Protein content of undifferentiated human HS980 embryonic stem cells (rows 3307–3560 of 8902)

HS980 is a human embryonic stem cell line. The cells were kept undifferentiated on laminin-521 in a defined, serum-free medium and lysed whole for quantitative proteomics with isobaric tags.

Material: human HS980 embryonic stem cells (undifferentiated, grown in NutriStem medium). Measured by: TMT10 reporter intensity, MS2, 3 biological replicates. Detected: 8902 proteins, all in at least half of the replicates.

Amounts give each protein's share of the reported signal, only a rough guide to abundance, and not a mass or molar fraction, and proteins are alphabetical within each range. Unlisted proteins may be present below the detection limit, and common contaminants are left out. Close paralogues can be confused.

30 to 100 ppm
Acyl-CoA-binding domain-containing protein 5 (ACBD5); Actin-related protein 10 (ACTR10); AH receptor-interacting protein (AIP); Protein angel homolog 2 (ANGEL2); Ankyrin-2 (ANK2); Serine/threonine-protein kinase A-Raf (ARAF); ADP-ribosylation factor GTPase-activating protein 1 (ARFGAP1); Arginase-2, mitochondrial (ARG2); ADP-ribosylation factor-like protein 8B (ARL8B); Acid ceramidase (ASAH1); Tether containing UBX domain for GLUT4 (ASPSCR1).
Autophagy-related protein 16-1 (ATG16L1); Autophagy-related protein 2 homolog B (ATG2B); ATP synthase peripheral stalk subunit F6, mitochondrial (ATP5PF); ATP synthase mitochondrial F1 complex assembly factor 1 (ATPAF1); Methylglutaconyl-CoA hydratase, mitochondrial (AUH); BPTF-associated chromatin complex component 1 (BACC1); Branched-chain alpha-ketoacid dehydrogenase kinase (BCKDK); Calmodulin-regulated spectrin-associated protein 2 (CAMSAP2); Caskin-2 (CASKIN2); Caspase-6 (CASP6); Caveolae-associated protein 3 (CAVIN3).
Carbonyl reductase [NADPH] 3 (CBR3); Coiled-coil domain-containing protein 186 (CCDC186); Coiled-coil domain-containing protein 25 (CCDC25); Thyroid transcription factor 1-associated protein 26 (CCDC59); CCN family member 2 (CCN2); Complement decay-accelerating factor (CD55); Cilia- and flagella-associated protein 20 (CFAP20); Charged multivesicular body protein 1b (CHMP1B); Charged multivesicular body protein 2a (CHMP2A); Charged multivesicular body protein 5 (CHMP5); Protein CLEC16A (CLEC16A).
ATP-dependent Clp protease proteolytic subunit, mitochondrial (CLPP); Claspin (CLSPN); Cytochrome c oxidase assembly factor 3 homolog, mitochondrial (COA3); Cordon-bleu protein-like 1 (COBLL1); Conserved oligomeric Golgi complex subunit 6 (COG6); Oxygen-dependent coproporphyrinogen-III oxidase, mitochondrial (CPOX); Carbamoyl-phosphate synthase [ammonia], mitochondrial (CPS1); Cleavage and polyadenylation specificity factor subunit 4 (CPSF4); CREB-binding protein (CREBBP); Lysosomal protective protein (CTSA); Spliceosome-associated protein CWC15 homolog (CWC15).
NADH-cytochrome b5 reductase 1 (CYB5R1); Cytochrome c1, heme protein, mitochondrial (CYC1); Cytoplasmic FMR1-interacting protein 2 (CYFIP2); Disabled homolog 2-interacting protein (DAB2IP); Death domain-associated protein 6 (DAXX); Serine/threonine-protein kinase DCLK1 (DCLK1); Putative hydrolase DDAH2 (DDAH2); DENN domain-containing protein 10 (DENND10/DENND10P1); 2-oxoadipate dehydrogenase complex component E1 (DHTKD1); Protein kintoun (DNAAF2); Dedicator of cytokinesis protein 10 (DOCK10).
Sister chromatid cohesion protein DCC1 (DSCC1); Kinetochore-associated protein DSN1 homolog (DSN1); tRNA-dihydrouridine(20) synthase [NAD(P)+]-like (DUS2); Dynein light chain 2, cytoplasmic (DYNLL2); Dual specificity tyrosine-phosphorylation-regulated kinase 1A (DYRK1A); Eukaryotic elongation factor 2 kinase (EEF2K); Eukaryotic translation initiation factor 4E type 2 (EIF4E2); Engulfment and cell motility protein 2 (ELMO2); ER membrane protein complex subunit 2 (EMC2); Enolase-phosphatase E1 (ENOPH1); Band 4.1-like protein 5 (EPB41L5).
GTPase Era, mitochondrial (ERAL1); DNA excision repair protein ERCC-5 (ERCC5); Exocyst complex component 6B (EXOC6B); Exosome complex component RRP4 (EXOSC2); Exostosin-2 (EXT2); Fatty acid-binding protein, brain (FABP7); Fumarylacetoacetase (FAH); Oxaloacetate tautomerase FAHD1, mitochondrial (FAHD1); Protein NOXP20 (FAM114A1); F-box only protein 22 (FBXO22); Filamin A-interacting protein 1-like (FILIP1L).
Fibronectin type III and SPRY domain-containing protein 1 (FSD1); Galactokinase (GALK1); Glutaryl-CoA dehydrogenase, mitochondrial (GCDH); mRNA export factor GLE1 (GLE1); Geminin (GMNN); Golgi integral membrane protein 4 (GOLIM4); Grainyhead-like protein 2 homolog (GRHL2); Beta-adrenergic receptor kinase 1 (GRK2); GrpE protein homolog 2, mitochondrial (GRPEL2); General transcription factor IIH subunit 1 (GTF2H1); General transcription factor IIH subunit 2-like protein (GTF2H2C).
Putative GTP-binding protein 6 (GTPBP6); Glycogen [starch] synthase, muscle (GYS1); HAUS augmin-like complex subunit 3 (HAUS3); HEAT repeat-containing protein 5A (HEATR5A); Heme-binding protein 2 (HEBP2); Hypoxia-inducible factor 1-alpha inhibitor (HIF1AN); Heme oxygenase 1 (HMOX1); Heat shock factor-binding protein 1 (HSBP1); Heat shock factor protein 1 (HSF1); Inhibitor of nuclear factor kappa-B kinase-interacting protein (IKBIP); U3 small nucleolar ribonucleoprotein protein IMP3 (IMP3).
Inhibitor of growth protein 1 (ING1); Type II inositol 1,4,5-trisphosphate 5-phosphatase (INPP5B); Integrator complex subunit 8 (INTS8); IQ motif and SEC7 domain-containing protein 1 (IQSEC1); Interferon regulatory factor 2-binding protein 1 (IRF2BP1); Iron-sulfur cluster assembly enzyme ISCU (ISCU); Integral membrane protein 2C (ITM2C); Lysine-specific demethylase 3A (KDM3A); Uncharacterized protein KIAA1671 (KIAA1671); Kinesin heavy chain isoform 5A (KIF5A); Histone-lysine N-methyltransferase 2A (KMT2A).
Small kinetochore-associated protein (KNSTRN); Neural cell adhesion molecule L1 (L1CAM); Low-density lipoprotein receptor (LDLR); LIM domain kinase 2 (LIMK2); Lysophospholipid acyltransferase 5 (LPCAT3); U6 snRNA-associated Sm-like protein LSm1 (LSM1); Lysophospholipase-like protein 1 (LYPLAL1); Protein MAK16 homolog (MAK16); Endoplasmic reticulum mannosyl-oligosaccharide 1,2-alpha-mannosidase (MAN1B1); Membrane-bound acylglycerophosphatidylinositol O-acyltransferase MBOAT7 (MBOAT7); Germinal-center associated nuclear protein (MCM3AP).
Mediator of RNA polymerase II transcription subunit 24 (MED24); N(6)-adenosine-methyltransferase non-catalytic subunit METTL14 (METTL14); RNA-binding protein MEX3A (MEX3A); Alpha-1,3-mannosyl-glycoprotein 2-beta-N-acetylglucosaminyltransferase (MGAT1); Macrophage migration inhibitory factor (MIF); MOB kinase activator 1B (MOB1B); Large ribosomal subunit protein bL17m (MRPL17); Large ribosomal subunit protein mL46 (MRPL46); Large ribosomal subunit protein uL29m (MRPL47); Large ribosomal subunit protein mL50 (MRPL50); Small ribosomal subunit protein uS10m (MRPS10).
Small ribosomal subunit protein bS16m (MRPS16); Metallothionein-1X (MT1X); Microtubule cross-linking factor 2 (MTCL2); Myotubularin-related protein 12 (MTMR12); Phosphatidylinositol-3,5-bisphosphate 3-phosphatase MTMR6 (MTMR6); NADH dehydrogenase [ubiquinone] 1 beta subcomplex subunit 3 (NDUFB3); NADH dehydrogenase [ubiquinone] 1 beta subcomplex subunit 9 (NDUFB9); NADH dehydrogenase [ubiquinone] 1 subunit C2 (NDUFC2/NDUFC2-KCTD14); Negative elongation factor E (NELFE); Nexilin (NEXN); NmrA-like family domain-containing protein 1 (NMRAL1).
Neurogenic locus notch homolog protein 2 (NOTCH2); Nik-related protein kinase (NRK); Nuclear speckle splicing regulatory protein 1 (NSRP1); NudC domain-containing protein 2 (NUDCD2); Nucleoredoxin (NXN); Deubiquitinase OTUD6B (OTUD6B); Poly(A) polymerase gamma (PAPOLG); Protein mono-ADP-ribosyltransferase PARP14 (PARP14); PAS domain-containing serine/threonine-protein kinase (PASK); Astrocytic phosphoprotein PEA-15 (PEA15); Peroxisomal membrane protein PEX14 (PEX14).
Lysine-specific demethylase PHF2 (PHF2); Phosphatidylinositol 4-kinase type 2-alpha (PI4K2A); Polycystin-2 (PKD2); Pleckstrin homology domain-containing family G member 3 (PLEKHG3); Protein O-glucosyltransferase 3 (POGLUT3); DNA polymerase alpha subunit B (POLA2); DNA-directed RNA polymerase I subunit RPA43 (POLR1F); DNA-directed RNA polymerase II subunit RPB11-a (POLR2J); DNA-directed RNA polymerase III subunit RPC4 (POLR3D); Nuclear envelope pore membrane protein POM 121C (POM121C); RING-type E3 ubiquitin-protein ligase PPIL2 (PPIL2).
Serine/threonine-protein phosphatase PP1-alpha catalytic subunit (PPP1CA); Protein phosphatase 1 regulatory subunit 21 (PPP1R21); Protein phosphatase 1 regulatory subunit 35 (PPP1R35); Nuclear inhibitor of protein phosphatase 1 (PPP1R8); Serine/threonine-protein phosphatase 2A 65 kDa regulatory subunit A beta isoform (PPP2R1B); Serine/threonine-protein kinase D2 (PRKD2); Mitochondrial ribonuclease P catalytic subunit (PRORP); Pre-mRNA-splicing factor 38A (PRPF38A); Proline-rich protein 11 (PRR11); Proline-serine-threonine phosphatase-interacting protein 2 (PSTPIP2); Receptor-type tyrosine-protein phosphatase kappa (PTPRK).
PWWP domain-containing protein 2A (PWWP2A); Ras-related protein Rab-3B (RAB3B); RalA-binding protein 1 (RALBP1); Ras-related protein Rap-2c (RAP2C); RNA binding protein fox-1 homolog 2 (RBFOX2); RNA-binding protein 42 (RBM42); RNA-binding protein with multiple splicing 2 (RBPMS2); Protein RER1 (RER1); MHC class II regulatory factor RFX1 (RFX1); Regulator of microtubule dynamics protein 3 (RMDN3); mRNA-capping enzyme (RNGTT).
Replication termination factor 2 (RTF2); Reticulon-1 (RTN1); Protein S100-A11 (S100A11); Plasminogen activator inhibitor 2 (SERPINB2); Plasminogen activator inhibitor 1 (SERPINE1); Glia-derived nexin (SERPINE2); 14-3-3 protein sigma (SFN); Secreted frizzled-related protein 1 (SFRP1); Splicing factor, suppressor of white-apricot homolog (SFSWAP); SH2 domain-containing protein 4A (SH2D4A); SH3 domain-containing protein 19 (SH3D19).
Large neutral amino acids transporter small subunit 1 (SLC7A5); Sodium/hydrogen exchanger 1 (SLC9A1); SWI/SNF-related matrix-associated actin-dependent regulator of chromatin subfamily A-like protein 1 (SMARCAL1); Small nuclear ribonucleoprotein Sm D1 (SNRPD1); Small nuclear ribonucleoprotein E (SNRPE); Sorting nexin-30 (SNX30); Sorting nexin-8 (SNX8); Sepiapterin reductase (SPR); Sequestosome-1 (SQSTM1); SLIT-ROBO Rho GTPase-activating protein 2 (SRGAP2); RNA polymerase II subunit A C-terminal domain phosphatase SSU72 (SSU72).
Signal-transducing adaptor protein 2 (STAP2); Signal transducer and activator of transcription 5B (STAT5B/STAT5A); STING ER exit protein (STEEP1); Syntaxin-4 (STX4); Serine/threonine-protein kinase TAO1 (TAOK1); TRPM8 channel-associated factor 1 (TCAF1); Transcription factor 7-like 2 (TCF7L2); V-type proton ATPase 116 kDa subunit a 3 (TCIRG1); Tyrosyl-DNA phosphodiesterase 1 (TDP1); Transcriptional enhancer factor TEF-5 (TEAD3); Teneurin-3 (TENM3).
THO complex subunit 7 (THOC7); Mitochondrial import inner membrane translocase subunit Tim8 B (TIMM8B); Serine/threonine-protein kinase tousled-like 2 (TLK2); Transmembrane emp24 domain-containing protein 7 (TMED7); Protein TMED8 (TMED8); Transmembrane protein 43 (TMEM43); Thiopurine S-methyltransferase (TPMT); TNF receptor-associated factor 2 (TRAF2); Trafficking protein particle complex subunit 3 (TRAPPC3); E3 ubiquitin-protein ligase TRIM56 (TRIM56); tRNA (adenine(58)-N(1))-methyltransferase catalytic subunit TRMT61A (TRMT61A).
Tetratricopeptide repeat protein 38 (TTC38); Thymidylate synthase (TYMS); Ubiquitin-like modifier-activating enzyme 5 (UBA5); Protein unc-119 homolog B (UNC119B); Cytochrome b-c1 complex subunit 8 (UQCRQ); Ubiquitin carboxyl-terminal hydrolase 32 (USP32); Ubiquitin carboxyl-terminal hydrolase 34 (USP34); Ubiquitin carboxyl-terminal hydrolase 4 (USP4); Undifferentiated embryonic cell transcription factor 1 (UTF1); Protein VAC14 homolog (VAC14); Vacuolar protein sorting-associated protein 11 homolog (VPS11).
Vacuolar protein sorting-associated protein 51 homolog (VPS51); WD repeat and coiled-coil-containing protein (WDCP); tRNA (guanine-N(7)-)-methyltransferase non-catalytic subunit WDR4 (WDR4); WD repeat-containing protein 74 (WDR74); WAS/WASL-interacting protein family member 2 (WIPF2); Bifunctional 3'-5' exonuclease/ATP-dependent helicase WRN (WRN); Tyrosine--tRNA ligase, mitochondrial (YARS2); YEATS domain-containing protein 2 (YEATS2); Zinc finger C3HC-type protein 1 (ZC3HC1); Zinc finger protein ZIC 3 (ZIC3/ZIC1); Zinc finger protein 280C (ZNF280C).
Zinc finger and SCAN domain-containing protein 10 (ZSCAN10).